# BP1152 (Exported protein), Bordetella pertussis

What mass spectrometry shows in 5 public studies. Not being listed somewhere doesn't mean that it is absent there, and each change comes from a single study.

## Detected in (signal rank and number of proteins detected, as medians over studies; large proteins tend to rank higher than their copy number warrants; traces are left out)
- cultured cells: no. 630 of 1500 (3 studies, 450 to 920)

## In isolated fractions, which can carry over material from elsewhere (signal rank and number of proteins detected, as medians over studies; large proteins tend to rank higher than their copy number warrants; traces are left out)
- cultured cells, culture medium: no. 190 of 710 (1 study)

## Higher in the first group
- iron-depleted vs iron-replete medium, wild type, in Bordetella pertussis Tohama I cultured in Steiner-Scholte medium: quantified only in WT iron-depleted (n=4)
- iron-depleted vs iron-replete medium, hfq mutant, in Bordetella pertussis Tohama I cultured in Steiner-Scholte medium: quantified only in hfq mutant iron-depleted (n=4)
- 26 h vs 22 h of batch culture, in Bordetella pertussis Tohama I cells from batch bioreactor cultures in chemically defined Stainer-Scholte-derived medium: 2.3× (n=3)